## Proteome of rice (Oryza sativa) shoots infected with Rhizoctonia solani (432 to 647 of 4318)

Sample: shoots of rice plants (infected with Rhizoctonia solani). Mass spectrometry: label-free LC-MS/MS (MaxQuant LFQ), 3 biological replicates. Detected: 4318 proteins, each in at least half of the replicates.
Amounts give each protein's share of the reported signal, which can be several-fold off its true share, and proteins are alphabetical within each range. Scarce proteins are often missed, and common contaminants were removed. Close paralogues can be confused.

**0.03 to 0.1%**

| gene | accession | name |
| --- | --- | --- |
| ACBP1 | Q84SC3 | Acyl-CoA-binding domain-containing protein 1 |
| ACT1 | Q10DV7 | Actin-1 |
| ACT2 | A3C6D7 | Actin-2 |
| ADK-B | Q08480 | Adenylate kinase 4 |
| APX4 | Q6ZJJ1 | Probable L-ascorbate peroxidase 4, peroxisomal |
| APX6 | P0C0L1 | Probable L-ascorbate peroxidase 6, chloroplastic/mitochondrial |
| atpF | P0C2Z0 | ATP synthase subunit b, chloroplastic |
| BGLU8 | Q75I94 | Beta-glucosidase 8 |
| CHLP | Q6Z2T6 | Geranylgeranyl diphosphate reductase, chloroplastic |
| CML7 | Q84VG0 | Probable calcium-binding protein CML7 |
| CPX | Q7XPL2 | Oxygen-dependent coproporphyrinogen-III oxidase, chloroplastic |
| CSP1 | Q6YUR8 | Cold shock domain protein 1 |
| DJA8/DJA7B/DJA7A | P0DO03 | Chaperone protein dnaJ A8, chloroplastic |
| DPE1 | Q8LI30 | 4-alpha-glucanotransferase DPE1, chloroplastic/amyloplastic |
| Fer2 | Q8L5K0 | Ferritin |
| GAPC3 | Q6K5G8 | Glyceraldehyde-3-phosphate dehydrogenase 3, cytosolic |
| GBP | Q9SDK4 | GTP-binding protein |
| GF14A | Q84J55 | 14-3-3-like protein GF14-A |
| GF14E | Q6EUP4 | 14-3-3-like protein GF14-E |
| GLO3 | Q7FAS1 | Glycolate oxidase 3 |
| GSH1-2 | Q6Z3A3 | Glutamate--cysteine ligase B, chloroplastic |
| H3 | Q0JCT1 | Histone H3.3 |
| HEMB | Q5Z8V9 | Delta-aminolevulinic acid dehydratase, chloroplastic |
| HIR1 | Q6ZIV7 | Hypersensitive-induced response protein 1 |
| KOB1 | Q40648 | Probable voltage-gated potassium channel subunit beta |
| kr1 | Q6ZXK6 | Kelch repeat containing protein |
| LOC_Os03g02040 | Q10SU0 | Os03g0111200 protein |
| LOC_Os03g06200 | Q8LMR0 | Phosphoserine aminotransferase |
| LOC_Os03g12250 | Q8H811 | Leucine Rich Repeat family protein, expressed |
| LOC_Os03g14450 | Q10P35 | phosphopyruvate hydratase |
| LOC_Os03g40830 | Q75I27 | Cucumisin-like serine protease, putative, expressed |
| LOC_Os03g48850 | Q851K9 | valine--tRNA ligase |
| LOC_Os03g50520 | Q8W315 | Dynamin-related protein 1C, putative, expressed |
| LOC_Os03g58430 | Q851P5 | 40S ribosomal protein S15, putative, expressed |
| LOC_Os03g60620 | Q84TA1 | Heat shock cognate 70 kDa protein 2, putative, expressed |
| LOC_Os03g62620 | Q75LD9 | Os03g0843300 protein |
| LOC_Os03g63410 | Q851Y8 | Elongation factor Tu |
| LOC_Os10g17280 | Q7G3Y4 | ATP synthase subunit gamma, mitochondrial |
| LOC_Os10g35960 | Q337E9 | Malic enzyme |
| LOC_Os10g38580 | Q945W2 | Glutathione S-transferase |
| LOC_Os10g39440 | Q336W8 | Hexose transporter, putative, expressed |
| LOC_Os10g41960 | Q8S7Q0 | Eukaryotic translation initiation factor 3 subunit B |
| LOC_Os12g02370 | Q2QYK6 | Chalcone-flavonone isomerase family protein |
| LOC_Os12g07740 | Q2QWZ1 | protein-synthesizing GTPase |
| LOC_Os12g13320 | Q2QVC1 | argininosuccinate synthase |
| LOC_Os12g32240 | Q2QQ48 | Eukaryotic translation initiation factor 5A |
| LOC_Os12g36194 | Q0IMS5 | Nucleoside diphosphate kinase |
| LOC_Os12g38150 | Q2QND8 | Os12g0569300 protein |
| LTD | A3BKF2 | Protein LHCP TRANSLOCATION DEFECT |
| NMCP1A | Q0DY81 | Nuclear matrix constituent protein 1a |
| NTRB | Q6ZFU6 | Thioredoxin reductase NTRB |
| OPR11 | B9FSC8 | Putative 12-oxophytodienoate reductase 11 |
| OPR7 | Q6Z965 | 12-oxophytodienoate reductase 7 |
| Os01g0120800 | A0A0P0UXG7 | Eukaryotic translation initiation factor 3 large subunit |
| Os01g0191200 | Q9LG77 | Os01g0191200 protein |
| Os01g0231700 | Q5NB69 | Os01g0231700 protein |
| Os01g0312500 | A0A0P0V1X3 | Pectinesterase |
| Os01g0337900 | Q94CN9 | Dihydrolipoyl dehydrogenase |
| Os01g0639900 | Q7F2G3 | Carbonic anhydrase |
| Os01g0897800 | A0A0P0VBM1 | Os01g0897800 protein |
| Os01g0938900 | Q8RUI4 | NAC transcription factor |
| Os02g0167700 | Q6H4V4 | Cullin-associated NEDD8-dissociated protein 1 |
| Os02g0220500 | Q6YW46 | Elongation factor 1-gamma 2 |
| Os02g0325100 | Q6Z875 | 26S proteasome regulatory subunit 6B homolog |
| Os02g0634500 | Q6H7I9 | ATP-dependent Clp protease proteolytic subunit |
| Os02g0644100 | Q6H660 | Os02g0644100 protein |
| Os02g0686400 | Q6ZHC3 | aspartate--tRNA ligase |
| Os02g0738900 | Q0DXR0 | dynamin GTPase |
| Os02g0816800 | Q6K6A4 | Os02g0816800 protein |
| Os03g0141000 | A0A0P0VSV2 | Os03g0141000 protein |
| Os03g0267300 | O64422 | Fructose-1,6-bisphosphatase, chloroplastic |
| Os03g0337600 | Q10LR9 | Uroporphyrinogen decarboxylase 2, chloroplastic |
| Os03g0355600 | Q0DRT9 | Os03g0355600 protein |
| Os03g0586800 | Q6F2U9 | Lysine--tRNA ligase |
| Os03g0610650 | Q75H81 | Serpin-ZXA |
| Os04g0119400 | Q7XTJ3 | Pyruvate dehydrogenase E1 component subunit alpha-3, chloroplastic |
| Os04g0394200 | Q7XVM2 | dihydrolipoyllysine-residue succinyltransferase |
| Os04g0456700 | Q7XRE7 | Os04g0456700 protein |
| Os04g0462900 | Q6MWE2 | Prohibitin |
| Os04g0505200 | Q7F8X9 | OSJNBa0014K14.21 protein |
| Os04g0551800 | Q7FAT6 | T-complex protein 1 subunit alpha |
| Os04g0592400 | A0A0P0WE64 | Os04g0592400 protein |
| Os04g0602100 | Q0JAF4 | Thylakoid lumenal 29 kDa protein, chloroplastic |
| Os04g0650000 | P25776 | Oryzain alpha chain |
| Os04g0670200 | P25777 | Oryzain beta chain |
| Os04g0687100 | Q7XTL6 | Soluble inorganic pyrophosphatase |
| Os05g0147400 | Q6ASR1 | Chaperonin protein |
| Os05g0155100 | Q5WMY3 | Os05g0155100 protein |
| Os05g0291700 | Q0DJF9 | Os05g0291700 protein |
| Os05g0295800 | Q0DJE6 | Lactoylglutathione lyase |
| Os05g0301700 | Q0DJC3 | Os05g0301700 protein |
| Os05g0368300 | Q0DIR7 | 40S ribosomal protein S4 |
| Os05g0388500 | Q60E59 | Ribosomal protein |
| Os05g0477300 | Q0DHB9 | 40S ribosomal protein S26 |
| Os05g0503300 | A0A0P0WP74 | assimilatory sulfite reductase (ferredoxin) |
| Os05g0508500 | Q6L4X5 | Phloem sap 13 kDa protein 1 |
| Os05g0516600 | Q75IJ1 | Os05g0516600 protein |
| Os05g0567100 | Q42456 | Aspartic proteinase oryzasin-1 |
| Os05g0582800 | Q75HY2 | Carboxypeptidase |
| Os05g0595400 | Q5TKF4 | Nucleoside diphosphate kinase |
| Os06g0104400 | Q5VS79 | Os06g0104400 protein |
| Os06g0119600 | Q5VPQ6 | Os06g0119600 protein |
| Os06g0167600/Os06g0177100/PAC1A | Q5VRG3 | Proteasome subunit alpha type-4-2 |
| Os06g0173100 | Q5SNC0 | Os06g0173100 protein |
| Os06g0232000 | Q7XXQ8 | Os06g0232000 protein |
| Os06g0304600 | Q5Z4E5 | Os06g0304600 protein |
| Os06g0320500 | Q5ZA98 | Chlorophyll a-b binding protein, chloroplastic |
| Os06g0531200 | Q5Z790 | Os06g0531200 protein |
| Os06g0538000 | Q5Z6U5 | T-complex protein 1 subunit gamma |
| Os06g0562600 | Q5Z907 | T-complex protein 1 subunit epsilon |
| Os06g0708500 | Q5Z9H9 | Peptidyl-prolyl cis-trans isomerase |
| Os07g0176900 | Q6ZEZ2 | ribose-5-phosphate isomerase |
| Os07g0181000 | Q69WE5 | Pyruvate kinase |
| Os07g0201100 | Q6Z382 | Coatomer subunit gamma-2 |
| Os07g0496000 | Q8H4Q9 | Os07g0496000 protein |
| Os07g0496200 | Q7F190 | Malic enzyme |
| Os07g0545400 | Q6ZL42 | Probable histone H2A.2 |
| Os07g0546000 | Q8GVZ0 | isopentenyl-diphosphate Delta-isomerase |
| Os07g0622100 | Q8LH97 | 40S ribosomal protein S6 |
| Os08g0114300 | Q6YXT5 | L-gulonolactone oxidase |
| Os08g0120500 | A0A0P0XB48 | Os08g0120500 protein |
| Os08g0206900 | Q6ZJ97 | Os08g0206900 protein |
| Os08g0282400 | Q6YS11 | Os08g0282400 protein |
| Os08g0295300 | Q6Z0N5 | threonine--tRNA ligase |
| Os08g0379400 | Q7EYM8 | Os08g0379400 protein |
| Os08g0382400 | Q6YW78 | peptidylprolyl isomerase |
| Os08g0398700 | Q0J5V5 | Aminopeptidase M1-B |
| Os08g0440800 | Q6Z9G0 | NADP-dependent glyceraldehyde-3-phosphate dehydrogenase |
| Os08g0487800 | Q6ZCV7 | Os08g0487800 protein |
| Os08g0532800 | Q6YZD3 | Os08g0532800 protein |
| Os08g0545200 | Q6ZBH2 | Os08g0545200 protein |
| Os08g0557100 | Q6ZJ16 | Os08g0557100 protein |
| Os08g0562100 | Q6YYW3 | malate dehydrogenase (NADP(+)) |
| Os09g0252100 | Q6K3Z3 | Os09g0252100 protein |
| Os09g0279500 | Q6H443 | Small ribosomal subunit protein cS22 |
| Os09g0446800 | Q67UE5 | Formate--tetrahydrofolate ligase |
| Os09g0484200 | Q0J0T7 | Os09g0484200 protein |
| Os09g0503400 | Q0J0N6 | leucine--tRNA ligase |
| Os09g0509200 | Q0J0H4 | Pyruvate dehydrogenase E1 component subunit beta-2, mitochondrial |
| Os09g0565200 | Q650W6 | Os09g0565200 protein |
| Os10g0397400 | Q0IXV0 | Os10g0397400 protein |
| Os10g0492000 | A0A0P0XWA7 | Os10g0492000 protein |
| Os10g0493600 | Q9FXT4 | Alpha-galactosidase |
| Os12g0429200 | Q0INM3 | Beta-galactosidase 15 |
| Os12g0615400 | Q2QM69 | 2-methyl-6-phytyl-1,4-hydroquinone methyltransferase 2, chloroplastic |
| OsPBA1 | Q9LST9 | Proteasome subunit beta |
| OsRPT4 | Q9FXT8 | 26S proteasome regulatory particle triple-A ATPase subunit4 |
| P0468H06.14-1 | Q657L8 | peptidylprolyl isomerase |
| P0648C09.9 | Q8RYZ1 | Os01g0874700 protein |
| PAG1 | Q9LSU0 | Proteasome subunit alpha type-3 |
| PBD1 | Q9LST6 | Proteasome subunit beta type-2 |
| PETs | Q2QP54 | Polyprotein of EF-Ts, chloroplastic |
| PIP1-1 | Q6EU94 | Aquaporin PIP1-1 |
| PL10B | Q6Z4K6 | DEAD-box ATP-dependent RNA helicase 52B |
| POX22.3 | Q7F1U0 | Peroxidase 22.3 |
| prx3 | Q9LI45 | Peroxidase |
| prx41 | Q5U1Q2 | Peroxidase |
| prx90 | Q5Z8H5 | Peroxidase |
| PRXIIE-1 | Q69TY4 | Peroxiredoxin-2E-1, chloroplastic |
| RIC1 | P40392 | Ras-related protein RIC1 |
| RPN2 | Q5N7W3 | Dolichyl-diphosphooligosaccharide--protein glycosyltransferase subunit 2 |
| RPS10-2/RPS10-1 | P0DKK9 | Small ribosomal subunit protein eS10y |
| RPS3A | P49397 | Small ribosomal subunit protein eS1 |
| RPS7 | Q8LJU5 | Small ribosomal subunit protein eS7 |
| SBP | Q8RZW7 | Os01g0916400 protein |
| SDH1 | Q6ZDY8 | Succinate dehydrogenase [ubiquinone] flavoprotein subunit, mitochondrial |
| SYP132 | Q7XIE2 | Syntaxin-132 |
| TBP2 | P46466 | 26S proteasome regulatory subunit 4 homolog |
| TOC75 | Q84Q83 | Protein TOC75, chloroplastic |
| TPP2 | Q6ESI7 | Tripeptidyl-peptidase 2 |
| TPR3 | Q10NY2 | Protein TPR3 |
| TUBB2 | Q8H7U1 | Tubulin beta-2 chain |
| UAM2 | Q7FAY6 | Probable inactive UDP-arabinopyranose mutase 2 |
| UBC5B | Q8S919 | Ubiquitin-conjugating enzyme E2 5B |

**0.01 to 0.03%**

| symbol | accession | protein name |
| --- | --- | --- |
| CC-1 | Q0DI31 | Cytochrome c |
| DPE2 | Q69Q02 | 4-alpha-glucanotransferase DPE2 |
| HSP81-1 | Q0J4P2 | Heat shock protein 81-1 |
| ISPG | Q6K8J4 | 4-hydroxy-3-methylbut-2-en-1-yl diphosphate synthase (ferredoxin), chloroplastic |
| LOC_Os03g18590 | Q10MS3 | Malonyl CoA-acyl carrier protein transacylase containing protein, expressed |
| LOC_Os03g21560 | Q10LV7 | Os03g0333400 protein |
| LOC_Os03g60740 | Q852A3 | Expressed protein |
| LOC_Os10g11140 | Q33AE4 | phosphoglucomutase (alpha-D-glucose-1,6-bisphosphate-dependent) |
| LOC_Os10g31950 | Q94LR9 | acetyl-CoA C-acyltransferase |
| LOC_Os10g41470 | Q7XC31 | 60S ribosomal protein L27 |
| LOC_Os11g07670 | Q53NP8 | Dirigent protein |
| LOC_Os12g36640 | Q2QNV2 | Fiber protein Fb19, putative, expressed |
| nad7 | Q8HCQ3 | NADH dehydrogenase [ubiquinone] iron-sulfur protein 2 |
| NAD9 | Q35322 | NADH dehydrogenase [ubiquinone] iron-sulfur protein 3 |
| NSF | Q0DGP6 | Vesicle-fusing ATPase |
| orf25 | Q8HCR5 | ATP synthase protein MI25 |
| Os01g0180300 | Q5VR43 | Os01g0180300 protein |
| Os01g0750000 | Q94J09 | GTP-binding protein GTP1 |
| Os01g0851700 | Q8LQ33 | Alpha-1,4 glucan phosphorylase |
| Os02g0131400 | Q6ZG89 | Os02g0131400 protein |
| Os02g0690800 | Q6ZGS9 | Acetylornithine deacetylase |
| Os02g0779200 | A0A0P0VQ78 | Os02g0779200 protein |
| Os03g0135200 | Q0DVD9 | glutathione transferase |
| Os03g0700700 | Q53RB0 | Probable linoleate 9S-lipoxygenase 4 |
| Os04g0103200 | Q0JFH5 | Eukaryotic translation initiation factor 3 subunit M |
| Os04g0444600 | Q7X5X9 | Os04g0444600 protein |
| Os05g0350600 | Q0DIY4 | Os05g0350600 protein |
| Os05g0387200 | Q60E66 | Os05g0387200 protein |
| Os05g0543200 | Q65XN1 | Os05g0543200 protein |
| Os05g0553700 | A0A0P0WQ70 | Os05g0553700 protein |
| Os05g0566500 | Q688X1 | Eukaryotic translation initiation factor 3 subunit D |
| Os06g0214850 | A0A0P0WTX9 | Os06g0214850 protein |
| Os06g0646500 | Q67W57 | Os06g0646500 protein |
| Os06g0687700 | Q0DA00 | CCT-eta |
| Os06g0728000 | Q5Z7N3 | HMG protein |
| Os08g0502700 | Q6ZFI6 | alanine--glyoxylate transaminase |
| OsRPN11 | Q9SDD1 | 26S proteasome regulatory particle non-ATPase subunit11 |
| OsRPT6 | Q7GCH3 | 26S proteasome regulatory particle triple-A ATPase subunit6 |
| prx99 | Q69QL4 | Peroxidase |
| RCS1 | Q9XEA6 | Cysteine synthase |
| SKP1 | Q6PL11 | SKP1-like protein 1 |
| TUBB7 | P37832 | Tubulin beta-7 chain |